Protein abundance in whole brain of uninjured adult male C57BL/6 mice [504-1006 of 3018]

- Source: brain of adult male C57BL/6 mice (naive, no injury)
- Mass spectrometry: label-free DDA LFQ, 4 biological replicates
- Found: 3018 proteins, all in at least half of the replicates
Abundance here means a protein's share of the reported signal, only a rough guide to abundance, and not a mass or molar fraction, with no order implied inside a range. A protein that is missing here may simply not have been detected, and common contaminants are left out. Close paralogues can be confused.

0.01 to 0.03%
- Abi1 – Abl interactor 1
- Abr – Active breakpoint cluster region-related protein
- Acaa2 – 3-ketoacyl-CoA thiolase, mitochondrial
- Acad9 – Complex I assembly factor ACAD9, mitochondrial
- Acadl – Long-chain specific acyl-CoA dehydrogenase, mitochondrial
- Acat2 – Acetyl-CoA acetyltransferase, cytosolic
- Acsbg1 – Long-chain-fatty-acid--CoA ligase ACSBG1
- Actn2 – Alpha-actinin-2
- Actr1b – Beta-centractin
- Actr3b – Actin-related protein 3B
- Adam22 – Disintegrin and metalloproteinase domain-containing protein 22
- Add3 – Gamma-adducin
- Adk – Adenosine kinase
- Ahcy – Adenosylhomocysteinase
- Ahsa1 – Activator of 90 kDa heat shock protein ATPase homolog 1
- Aifm1 – Apoptosis-inducing factor 1, mitochondrial
- Ak3 – GTP:AMP phosphotransferase AK3, mitochondrial
- Akap5 – A-kinase anchor protein 5
- Akr1a1 – Aldo-keto reductase family 1 member A1
- Alcam – CD166 antigen
- Aldh1a1 – Aldehyde dehydrogenase 1A1
- Aldh9a1 – 4-trimethylaminobutyraldehyde dehydrogenase
- Anks1b – Ankyrin repeat and sterile alpha motif domain-containing protein 1B
- Anp32a – Acidic leucine-rich nuclear phosphoprotein 32 family member A
- Anxa7 – Annexin A7
- Ap2s1 – AP-2 complex subunit sigma
- Ap3b2 – AP-3 complex subunit beta-2
- Apoe – Apolipoprotein E
- Appl1 – DCC-interacting protein 13-alpha
- Aqp4 – Aquaporin-4
- Arfgap1 – ADP-ribosylation factor GTPase-activating protein 1
- Arl8b – ADP-ribosylation factor-like protein 8B
- Arpc3 – Actin-related protein 2/3 complex subunit 3
- Arpc5l – Actin-related protein 2/3 complex subunit 5-like protein
- Ass1 – Argininosuccinate synthase
- Atic – Bifunctional purine biosynthesis protein ATIC
- Atl1 – Atlastin-1
- Atp1b3 – Sodium/potassium-transporting ATPase subunit beta-3
- Atp2b4 – Plasma membrane calcium-transporting ATPase 4
- Atp5me – ATP synthase F(0) complex subunit e, mitochondrial
- Atp5mk – ATP synthase F(0) complex subunit k, mitochondrial
- Atp6v1f – V-type proton ATPase subunit F
- Atp8a1 – Phospholipid-transporting ATPase IA
- Auh – Methylglutaconyl-CoA hydratase, mitochondrial
- Bcat1 – Branched-chain-amino-acid aminotransferase, cytosolic
- Blmh – Bleomycin hydrolase
- Bpnt1 – 3'(2'),5'-bisphosphate nucleotidase 1
- Bsg – Basigin
- Cadm4 – Cell adhesion molecule 4
- Camk2d – Calcium/calmodulin-dependent protein kinase type II subunit delta
- Camk2g – Calcium/calmodulin-dependent protein kinase type II subunit gamma
- Capn2 – Calpain-2 catalytic subunit
- Cask – Peripheral plasma membrane protein CASK
- Caskin1 – Caskin-1
- Cdk5 – Cyclin-dependent kinase 5
- Cds2 – Phosphatidate cytidylyltransferase 2
- Celf2 – CUGBP Elav-like family member 2
- Cend1 – Cell cycle exit and neuronal differentiation protein 1
- Ckap5 – Cytoskeleton-associated protein 5
- Clasp2 – CLIP-associating protein 2
- Clip2 – CAP-Gly domain-containing linker protein 2
- Clta – Clathrin light chain A
- Cltb – Clathrin light chain B
- Cmpk1 – UMP-CMP kinase
- Cntnap2 – Contactin-associated protein-like 2
- Cops4 – COP9 signalosome complex subunit 4
- Coro1c – Coronin-1C
- Coro2b – Coronin-2B
- Cotl1 – Coactosin-like protein
- Cpe – Carboxypeptidase E
- Crip2 – Cysteine-rich protein 2
- Crk – Adapter molecule crk
- Cryab – Alpha-crystallin B chain
- Csnk2a1 – Casein kinase II subunit alpha
- Ctnnd2 – Catenin delta-2
- Ctsb – Cathepsin B
- Cttn – Src substrate cortactin
- Cyb5b – Cytochrome b5 type B
- Cyb5r3 – NADH-cytochrome b5 reductase 3
- Dars1 – Aspartate--tRNA ligase, cytoplasmic
- Dbnl – Drebrin-like protein
- Dbt – Lipoamide acyltransferase component of branched-chain alpha-keto acid dehydrogenase complex, mitochondrial
- Dclk1 – Serine/threonine-protein kinase DCLK1
- Ddb1 – DNA damage-binding protein 1
- Ddt – D-dopachrome decarboxylase
- Ddx1 – ATP-dependent RNA helicase DDX1
- Ddx3x/D1Pas1 – ATP-dependent RNA helicase DDX3X
- Ddx5 – Probable ATP-dependent RNA helicase DDX5
- Dhx9 – ATP-dependent RNA helicase A
- Diras2 – GTP-binding protein Di-Ras2
- Dlg1 – Disks large homolog 1
- Dlg3 – Disks large homolog 3
- Dmtn – Dematin
- Dnaja1 – DnaJ homolog subfamily A member 1
- Dnaja2 – DnaJ homolog subfamily A member 2
- Dnpep – Aspartyl aminopeptidase
- Dpp10 – Inactive dipeptidyl peptidase 10
- Dusp3 – Dual specificity protein phosphatase 3
- Dync1li1 – Cytoplasmic dynein 1 light intermediate chain 1
- Dynlrb1 – Dynein light chain roadblock-type 1
- Echs1 – Enoyl-CoA hydratase, mitochondrial
- Eea1 – Early endosome antigen 1
- Eef1b – Elongation factor 1-beta
- Eef1d – Elongation factor 1-delta
- Eif3c – Eukaryotic translation initiation factor 3 subunit C
- Eif3d – Eukaryotic translation initiation factor 3 subunit D
- Eif4h – Eukaryotic translation initiation factor 4H
- Enpp6 – Glycerophosphocholine cholinephosphodiesterase ENPP6
- Epb41l2 – Band 4.1-like protein 2
- Epha4 – Ephrin type-A receptor 4
- Epn1 – Epsin-1
- Eprs1 – Bifunctional glutamate/proline--tRNA ligase
- Eps15l1 – Epidermal growth factor receptor substrate 15-like 1
- Ermn – Ermin
- Etfa – Electron transfer flavoprotein subunit alpha, mitochondrial
- Etfb – Electron transfer flavoprotein subunit beta
- Ezr – Ezrin
- Fabp3 – Fatty acid-binding protein, heart
- Farp1 – FERM, ARHGEF and pleckstrin domain-containing protein 1
- Fbxo2 – F-box only protein 2
- Flot1 – Flotillin-1
- Flot2 – Flotillin-2
- Fus – RNA-binding protein FUS
- Gabrb2 – Gamma-aminobutyric acid receptor subunit beta-2
- Gad1 – Glutamate decarboxylase 1
- Ganab – Neutral alpha-glucosidase AB
- Gdap1 – Ganglioside-induced differentiation-associated protein 1
- Gdap1l1 – Ganglioside-induced differentiation-associated protein 1-like 1
- Gga3 – ADP-ribosylation factor-binding protein GGA3
- Git1 – ARF GTPase-activating protein GIT1
- Gk – Glycerol kinase
- Glod4 – Glyoxalase domain-containing protein 4
- Gltp – Glycolipid transfer protein
- Gmfb – Glia maturation factor beta
- Gmps – GMP synthase [glutamine-hydrolyzing]
- Gnas – Guanine nucleotide-binding protein G(s) subunit alpha isoforms short
- Gnb5 – Guanine nucleotide-binding protein subunit beta-5
- Gng3 – Guanine nucleotide-binding protein G(I)/G(S)/G(O) subunit gamma-3
- Gpd1 – Glycerol-3-phosphate dehydrogenase [NAD(+)], cytoplasmic
- Gpd1l – Glycerol-3-phosphate dehydrogenase 1-like protein
- Gpm6b – Neuronal membrane glycoprotein M6-b
- Gpr158 – Metabotropic glycine receptor
- Grb2 – Growth factor receptor-bound protein 2
- Grhpr – Glyoxylate reductase/hydroxypyruvate reductase
- Gria1 – Glutamate receptor 1
- Grin1 – Glutamate receptor ionotropic, NMDA 1
- Grm3 – Metabotropic glutamate receptor 3
- Gsk3a – Glycogen synthase kinase-3 alpha
- Gsk3b – Glycogen synthase kinase-3 beta
- Gsto1 – Glutathione S-transferase omega-1
- H1-4 – Histone H1.4
- Hadh – Hydroxyacyl-coenzyme A dehydrogenase, mitochondrial
- Hadhb – Trifunctional enzyme subunit beta, mitochondrial
- Hapln1 – Hyaluronan and proteoglycan link protein 1
- Hdhd2 – Haloacid dehalogenase-like hydrolase domain-containing protein 2
- Hmgb1 – High mobility group protein B1
- Hnrnpc – Heterogeneous nuclear ribonucleoproteins C1/C2
- Hnrnpm – Heterogeneous nuclear ribonucleoprotein M
- Hnrnpul2 – Heterogeneous nuclear ribonucleoprotein U-like protein 2
- Homer1 – Homer protein homolog 1
- Hpcal4 – Hippocalcin-like protein 4
- Hsd17b10 – 3-hydroxyacyl-CoA dehydrogenase type-2
- Hspa1a – Heat shock 70 kDa protein 1A
- Hspa2 – Heat shock-related 70 kDa protein 2
- Hyou1 – Hypoxia up-regulated protein 1
- Iars2 – Isoleucine--tRNA ligase, mitochondrial
- Icam5 – Intercellular adhesion molecule 5
- Idh2 – Isocitrate dehydrogenase [NADP], mitochondrial
- Impa1 – Inositol monophosphatase 1
- Ipo5 – Importin-5
- Iqsec1 – IQ motif and SEC7 domain-containing protein 1
- Isoc2a – Isochorismatase domain-containing protein 2A
- Itpa – Inosine triphosphate pyrophosphatase
- Itpka – Inositol-trisphosphate 3-kinase A
- Itpr1 – Inositol 1,4,5-trisphosphate-gated calcium channel ITPR1
- Ivd – Isovaleryl-CoA dehydrogenase, mitochondrial
- Kcna2 – Potassium voltage-gated channel subfamily A member 2
- Kcnma1 – Calcium-activated potassium channel subunit alpha-1
- Kiaa0513 – Uncharacterized protein KIAA0513
- Kiaa1671 – Uncharacterized protein KIAA1671
- Kif21a – Kinesin-like protein KIF21A
- Kif2a – Kinesin-like protein KIF2A
- Kif5c – Kinesin heavy chain isoform 5C
- Klc2 – Kinesin light chain 2
- L1cam – Neural cell adhesion molecule L1
- Lancl1 – Glutathione S-transferase LANCL1
- Lancl2 – LanC-like protein 2
- Lap3 – Cytosol aminopeptidase
- Lasp1 – LIM and SH3 domain protein 1
- Lgalsl – Galectin-related protein
- Lgi1 – Leucine-rich glioma-inactivated protein 1
- Lmna – Prelamin-A/C
- Lonp1 – Lon protease homolog, mitochondrial
- Lrp1 – Prolow-density lipoprotein receptor-related protein 1
- Lrpprc – Leucine-rich PPR motif-containing protein, mitochondrial
- Lta4h – Leukotriene A-4 hydrolase
- Macf1 – Microtubule-actin cross-linking factor 1, isoforms 1/2/3/4
- Macroh2a1 – Core histone macro-H2A.1
- Madd – MAP kinase-activating death domain protein
- Mal2 – Protein MAL2
- Maoa – Amine oxidase [flavin-containing] A
- Maob – Amine oxidase [flavin-containing] B
- Map1lc3a – Microtubule-associated protein 1 light chain 3 alpha
- Map4 – Microtubule-associated protein 4
- Mapre2 – Microtubule-associated protein RP/EB family member 2
- Me3 – NADP-dependent malic enzyme, mitochondrial
- Mgll – Monoglyceride lipase
- Mgst3 – Glutathione S-transferase 3, mitochondrial
- Mpc2 – Mitochondrial pyruvate carrier 2
- Mpi – Mannose-6-phosphate isomerase
- Mpp2 – MAGUK p55 subfamily member 2
- Mthfd1 – C-1-tetrahydrofolate synthase, cytoplasmic
- Mtnd4 – NADH-ubiquinone oxidoreductase chain 4
- Mtnd5 – NADH-ubiquinone oxidoreductase chain 5
- Mtpn – Myotrophin
- Mtx2 – Metaxin-2
- Myh9 – Myosin-9
- Myl12b – Myosin regulatory light chain 12B
- Myl6 – Myosin light polypeptide 6
- Myo18a – Unconventional myosin-XVIIIa
- Nap1l1 – Nucleosome assembly protein 1-like 1
- Nap1l4 – Nucleosome assembly protein 1-like 4
- Napa – Alpha-soluble NSF attachment protein
- Nars1 – Asparagine--tRNA ligase, cytoplasmic
- Naxd – ATP-dependent (S)-NAD(P)H-hydrate dehydratase
- Naxe – NAD(P)H-hydrate epimerase
- Nbea – Neurobeachin
- Ncam2 – Neural cell adhesion molecule 2
- Ncl – Nucleolin
- Ndrg1 – Protein NDRG1
- Ndrg3 – Protein NDRG3
- Ndrg4 – Protein NDRG4
- Ndufa11 – NADH dehydrogenase [ubiquinone] 1 alpha subcomplex subunit 11
- Ndufa12 – NADH dehydrogenase [ubiquinone] 1 alpha subcomplex subunit 12
- Ndufa13 – NADH dehydrogenase [ubiquinone] 1 alpha subcomplex subunit 13
- Ndufa2 – NADH dehydrogenase [ubiquinone] 1 alpha subcomplex subunit 2
- Ndufa5 – NADH dehydrogenase [ubiquinone] 1 alpha subcomplex subunit 5
- Ndufa6 – NADH dehydrogenase [ubiquinone] 1 alpha subcomplex subunit 6
- Ndufa8 – NADH dehydrogenase [ubiquinone] 1 alpha subcomplex subunit 8
- Ndufb10 – NADH dehydrogenase [ubiquinone] 1 beta subcomplex subunit 10
- Ndufb11 – NADH dehydrogenase [ubiquinone] 1 beta subcomplex subunit 11, mitochondrial
- Ndufb4 – NADH dehydrogenase [ubiquinone] 1 beta subcomplex subunit 4
- Ndufb5 – NADH dehydrogenase [ubiquinone] 1 beta subcomplex subunit 5, mitochondrial
- Ndufb7 – NADH dehydrogenase [ubiquinone] 1 beta subcomplex subunit 7
- Ndufb8 – NADH dehydrogenase [ubiquinone] 1 beta subcomplex subunit 8, mitochondrial
- Ndufc2 – NADH dehydrogenase [ubiquinone] 1 subunit C2
- Ndufs4 – NADH dehydrogenase [ubiquinone] iron-sulfur protein 4, mitochondrial
- Ndufs5 – NADH dehydrogenase [ubiquinone] iron-sulfur protein 5
- Ndufs6 – NADH dehydrogenase [ubiquinone] iron-sulfur protein 6, mitochondrial
- Ndufs7 – NADH dehydrogenase [ubiquinone] iron-sulfur protein 7, mitochondrial
- Ndufs8 – NADH dehydrogenase [ubiquinone] iron-sulfur protein 8, mitochondrial
- Necap1 – Adaptin ear-binding coat-associated protein 1
- Negr1 – Neuronal growth regulator 1
- Nlgn3 – Neuroligin-3
- Nln – Neurolysin, mitochondrial
- Nme2 – Nucleoside diphosphate kinase B
- Nmt1 – Glycylpeptide N-tetradecanoyltransferase 1
- Nono – Non-POU domain-containing octamer-binding protein
- Npm1 – Nucleophosmin
- Nrxn1 – Neurexin-1
- Nrxn3 – Neurexin-3
- Nsfl1c – NSFL1 cofactor p47
- Nt5dc3 – 5'-nucleotidase domain-containing protein 3
- Nudt3 – Diphosphoinositol polyphosphate phosphohydrolase 1
- Nutf2 – Nuclear transport factor 2
- Oat – Ornithine aminotransferase, mitochondrial
- Ogt – UDP-N-acetylglucosamine--peptide N-acetylglucosaminyltransferase 110 kDa subunit
- Ola1 – Obg-like ATPase 1
- Omp – Olfactory marker protein
- Osbpl1a – Oxysterol-binding protein-related protein 1
- P4hb – Protein disulfide-isomerase
- Pacs1 – Phosphofurin acidic cluster sorting protein 1
- Pafah1b1 – Platelet-activating factor acetylhydrolase IB subunit beta
- Pafah1b2 – Platelet-activating factor acetylhydrolase IB subunit alpha2
- Paics – Bifunctional phosphoribosylaminoimidazole carboxylase/phosphoribosylaminoimidazole succinocarboxamide synthetase
- Pcbp2 – Poly(rC)-binding protein 2
- Pcsk1n – ProSAAS
- Pdcd6ip – Programmed cell death 6-interacting protein
- Pde10a – cAMP and cAMP-inhibited cGMP 3',5'-cyclic phosphodiesterase 10A
- Pde1a – Dual specificity calcium/calmodulin-dependent 3',5'-cyclic nucleotide phosphodiesterase 1A
- Pde1b – Dual specificity calcium/calmodulin-dependent 3',5'-cyclic nucleotide phosphodiesterase 1B
- Pdhx – Pyruvate dehydrogenase protein X component, mitochondrial
- Pdxp – Chronophin
- Pgd – 6-phosphogluconate dehydrogenase, decarboxylating
- Pgls – 6-phosphogluconolactonase
- Pgp – Glycerol-3-phosphate phosphatase
- Pgrmc1 – Membrane-associated progesterone receptor component 1
- Phf24 – PHD finger protein 24
- Phyhip – Phytanoyl-CoA hydroxylase-interacting protein
- Phyhipl – Phytanoyl-CoA hydroxylase-interacting protein-like
- Pi4ka – Phosphatidylinositol 4-kinase alpha
- Pip4k2b – Phosphatidylinositol 5-phosphate 4-kinase type-2 beta
- Pip5k1c – Phosphatidylinositol 4-phosphate 5-kinase type-1 gamma
- Pitpna – Phosphatidylinositol transfer protein alpha isoform
- Pls3 – Plastin-3
- Ppa2 – Inorganic pyrophosphatase 2, mitochondrial
- Ppfia3 – Liprin-alpha-3
- Ppid – Peptidyl-prolyl cis-trans isomerase D
- Ppme1 – Protein phosphatase methylesterase 1
- Ppp1cb – Serine/threonine-protein phosphatase PP1-beta catalytic subunit
- Ppp1r1b – Protein phosphatase 1 regulatory subunit 1B
- Ppp1r9b – Neurabin-2
- Ppp2r5e – Serine/threonine-protein phosphatase 2A 56 kDa regulatory subunit epsilon isoform
- Ppp3cb – Serine/threonine-protein phosphatase 2B catalytic subunit beta isoform
- Ppp5c – Serine/threonine-protein phosphatase 5
- Prep – Prolyl endopeptidase
- Prepl – Prolyl endopeptidase-like
- Prkaca – cAMP-dependent protein kinase catalytic subunit alpha
- Prkar2a – cAMP-dependent protein kinase type II-alpha regulatory subunit
- Prkce – Protein kinase C epsilon type
- Prpf8 – Pre-mRNA-processing-splicing factor 8
- Prps1 – Ribose-phosphate pyrophosphokinase 1
- Psma1 – Proteasome subunit alpha type-1
- Psma2 – Proteasome subunit alpha type-2
- Psma4 – Proteasome subunit alpha type-4
- Psma5 – Proteasome subunit alpha type-5
- Psma6 – Proteasome subunit alpha type-6
- Psma7 – Proteasome subunit alpha type-7
- Psmb1 – Proteasome subunit beta type-1
- Psmb3 – Proteasome subunit beta type-3
- Psmb4 – Proteasome subunit beta type-4
- Psmb5 – Proteasome subunit beta type-5
- Psmc2 – 26S proteasome regulatory subunit 7
- Psmc5 – 26S proteasome regulatory subunit 8
- Psmd1 – 26S proteasome non-ATPase regulatory subunit 1
- Psmd11 – 26S proteasome non-ATPase regulatory subunit 11
- Psmd13 – 26S proteasome non-ATPase regulatory subunit 13
- Psmd2 – 26S proteasome non-ATPase regulatory subunit 2
- Psmd3 – 26S proteasome non-ATPase regulatory subunit 3
- Ptges3 – Prostaglandin E synthase 3
- Ptk2b – Protein-tyrosine kinase 2-beta
- Ptpa – Serine/threonine-protein phosphatase 2A activator
- Ptpn11 – Tyrosine-protein phosphatase non-receptor type 11
- Ptprd – Receptor-type tyrosine-protein phosphatase delta
- Purb – Transcriptional regulator protein Pur-beta
- Qars1 – Glutamine--tRNA ligase
- Rab10 – Ras-related protein Rab-10
- Rab18 – Ras-related protein Rab-18
- Rab1b – Ras-related protein Rab-1B
- Rab3c – Ras-related protein Rab-3C
- Rab5a – Ras-related protein Rab-5A
- Rack1 – Small ribosomal subunit protein RACK1
- Rad23b – UV excision repair protein RAD23 homolog B
- Rala – Ras-related protein Ral-A
- Rap1b – Ras-related protein Rap-1b
- Rap2b – Ras-related protein Rap-2b
- Rasal1 – RasGAP-activating-like protein 1
- Rbm3 – RNA-binding protein 3
- Rcn2 – Reticulocalbin-2
- Relch – RAB11-binding protein RELCH
- Rgs7 – Regulator of G-protein signaling 7
- Rhob – Rho-related GTP-binding protein RhoB
- Rnh1 – Ribonuclease inhibitor
- Rock2 – Rho-associated protein kinase 2
- Rplp0 – Large ribosomal subunit protein uL10
- Rplp1 – Large ribosomal subunit protein P1
- Rplp2 – Large ribosomal subunit protein P2
- Rpn1 – Dolichyl-diphosphooligosaccharide--protein glycosyltransferase subunit 1
- Rps3 – Small ribosomal subunit protein uS3
- Rps7 – Small ribosomal subunit protein eS7
- Rtcb – RNA-splicing ligase RtcB homolog
- Rufy3 – Protein RUFY3
- Ryr2 – Ryanodine receptor 2
- S100b – Protein S100-B
- Samm50 – Sorting and assembly machinery component 50 homolog
- Sars1 – Serine--tRNA ligase, cytoplasmic
- Sbf1 – Myotubularin-related protein 5
- Scamp1 – Secretory carrier-associated membrane protein 1
- Scn2a – Sodium channel protein type 2 subunit alpha
- Scn2b – Sodium channel regulatory subunit beta-2
- Sdhb – Succinate dehydrogenase [ubiquinone] iron-sulfur subunit, mitochondrial
- Seh1l – Nucleoporin SEH1
- Septin2 – Septin-2
- Septin4 – Septin-4
- Septin9 – Septin-9
- Set – Protein SET
- Sfxn5 – Sideroflexin-5
- Sgip1 – SH3-containing GRB2-like protein 3-interacting protein 1
- Sh3bgrl3 – SH3 domain-binding glutamic acid-rich-like protein 3
- Sh3glb2 – Endophilin-B2
- Shank3 – SH3 and multiple ankyrin repeat domains protein 3
- Skp1 – S-phase kinase-associated protein 1
- Slc17a7 – Vesicular glutamate transporter 1
- Slc2a3 – Solute carrier family 2, facilitated glucose transporter member 3
- Slc32a1 – Vesicular inhibitory amino acid transporter
- Slc4a10 – Sodium-driven chloride bicarbonate exchanger
- Slc6a1 – Sodium- and chloride-dependent GABA transporter 1
- Slc8a1 – Sodium/calcium exchanger 1
- Slc9a1 – Sodium/hydrogen exchanger 1
- Snap47 – Synaptosomal-associated protein 47
- Sod1 – Superoxide dismutase [Cu-Zn]
- Spr – Sepiapterin reductase
- Srcin1 – SRC kinase signaling inhibitor 1
- Srr – Serine racemase
- Srsf1 – Serine/arginine-rich splicing factor 1
- St13 – Hsc70-interacting protein
- Stam – Signal transducing adapter molecule 1
- Strap – Serine-threonine kinase receptor-associated protein
- Syncrip – Heterogeneous nuclear ribonucleoprotein Q
- Syne1 – Nesprin-1
- Taldo1 – Transaldolase
- Tardbp – TAR DNA-binding protein 43
- Tf – Serotransferrin
- Timm9 – Mitochondrial import inner membrane translocase subunit Tim9
- Tln2 – Talin-2
- Tollip – Toll-interacting protein
- Tpm1 – Tropomyosin alpha-1 chain
- Tpp2 – Tripeptidyl-peptidase 2
- Tpt1 – Translationally-controlled tumor protein
- Trim2 – Tripartite motif-containing protein 2
- Trim28 – Transcription intermediary factor 1-beta
- Trio – Triple functional domain protein
- Tspan2 – Tetraspanin-2
- Ube2d3 – Ubiquitin-conjugating enzyme E2 D3
- Ube2l3 – Ubiquitin-conjugating enzyme E2 L3
- Ube2v2 – Ubiquitin-conjugating enzyme E2 variant 2
- Ubqln2 – Ubiquilin-2
- Uchl3 – Ubiquitin carboxyl-terminal hydrolase isozyme L3
- Ugp2 – UTP--glucose-1-phosphate uridylyltransferase
- Uqcr10 – Cytochrome b-c1 complex subunit 9
- Uqcrb – Cytochrome b-c1 complex subunit 7
- Uqcrq – Cytochrome b-c1 complex subunit 8
- Usp14 – Ubiquitin carboxyl-terminal hydrolase 14
- Usp9x – Ubiquitin carboxyl-terminal hydrolase 9X
- Vapa – Vesicle-associated membrane protein-associated protein A
- Vat1 – Synaptic vesicle membrane protein VAT-1 homolog
- Vat1l – Synaptic vesicle membrane protein VAT-1 homolog-like
- Vcan – Versican core protein
- Vps13c – Intermembrane lipid transfer protein VPS13C
- Wars1 – Tryptophan--tRNA ligase, cytoplasmic
- Wasf1 – Actin-binding protein WASF1
- Wdr37 – WD repeat-containing protein 37
- Xpo1 – Exportin-1
- Yars1 – Tyrosine--tRNA ligase, cytoplasmic

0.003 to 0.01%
- Acp1 – Low molecular weight phosphotyrosine protein phosphatase
- Acsf2 – Medium-chain acyl-CoA ligase ACSF2, mitochondrial
- Arhgef2 – Rho guanine nucleotide exchange factor 2
- Arrb1 – Beta-arrestin-1
- Atp5mj – ATP synthase F(0) complex subunit j, mitochondrial
- Bcas1 – Breast carcinoma-amplified sequence 1 homolog
- Cacybp – Calcyclin-binding protein
- Camk1d – Calcium/calmodulin-dependent protein kinase type 1D
- Cd47 – Leukocyte surface antigen CD47
- Cdh2 – Cadherin-2
- Cox7c – Cytochrome c oxidase subunit 7C, mitochondrial
- Cplx1 – Complexin-1
- Csnk2b – Casein kinase II subunit beta
- Cul3 – Cullin-3
- Elob – Elongin-B
- Erlin2 – Erlin-2
- Etfdh – Electron transfer flavoprotein-ubiquinone oxidoreductase, mitochondrial
- Fis1 – Mitochondrial fission 1 protein
- G6pdx – Glucose-6-phosphate 1-dehydrogenase X
- Gars1 – Glycine--tRNA ligase
- Gja1 – Gap junction alpha-1 protein
- Gng7 – Guanine nucleotide-binding protein G(I)/G(S)/G(O) subunit gamma-7
- Hdgfl3 – Hepatoma-derived growth factor-related protein 3
- Hibadh – 3-hydroxyisobutyrate dehydrogenase, mitochondrial
- Hibch – 3-hydroxyisobutyryl-CoA hydrolase, mitochondrial
- Hnrnpab – Heterogeneous nuclear ribonucleoprotein A/B
- Hnrnpdl – Heterogeneous nuclear ribonucleoprotein D-like
- Impact – Protein IMPACT
- Ipo7 – Importin-7
- Kbtbd11 – Kelch repeat and BTB domain-containing protein 11
- Lmnb1 – Lamin-B1
- Lmnb2 – Lamin-B2
- Mapk3 – Mitogen-activated protein kinase 3
- Me1 – NADP-dependent malic enzyme
- Me2 – NAD-dependent malic enzyme, mitochondrial
- Mtatp8 – ATP synthase F(0) complex subunit 8
- Nceh1 – Neutral cholesterol ester hydrolase 1
- Ncs1 – Neuronal calcium sensor 1
- Ngef – Ephexin-1
- Nherf1 – Na(+)/H(+) exchange regulatory cofactor NHE-RF1
- Nt5c – 5'(3')-deoxyribonucleotidase, cytosolic type
- Pals2 – Protein PALS2
- Pccb – Propionyl-CoA carboxylase beta chain, mitochondrial
- Pdcd6 – Programmed cell death protein 6
- Plxna4 – Plexin-A4
- Psmc4 – 26S proteasome regulatory subunit 6B
- Psmd7 – 26S proteasome non-ATPase regulatory subunit 7
- Ranbp1 – Ran-specific GTPase-activating protein
- Rapgef2 – Rap guanine nucleotide exchange factor 2
- Rhog – Rho-related GTP-binding protein RhoG
- Rpl12 – Large ribosomal subunit protein uL11
- Rpl3 – Large ribosomal subunit protein uL3
- Rpl4 – Large ribosomal subunit protein uL4
- Rps12 – Small ribosomal subunit protein eS12
- Rps3a – Small ribosomal subunit protein eS1
- Rps4x – Small ribosomal subunit protein eS4
- Scamp5 – Secretory carrier-associated membrane protein 5
- Scg2 – Secretogranin-2
- Sec22b – Vesicle-trafficking protein SEC22b
- Slc25a13 – Electrogenic aspartate/glutamate antiporter SLC25A13, mitochondrial
- Snd1 – Staphylococcal nuclease domain-containing protein 1
- Srsf7 – Serine/arginine-rich splicing factor 7
- Syt2 – Synaptotagmin-2
- Tprg1l – Tumor protein p63-regulated gene 1-like protein
- Ttyh1 – Protein tweety homolog 1
- Twf2 – Twinfilin-2
- Ube2o – (E3-independent) E2 ubiquitin-conjugating enzyme UBE2O
- Vars1 – Valine--tRNA ligase
- Ykt6 – Synaptobrevin homolog YKT6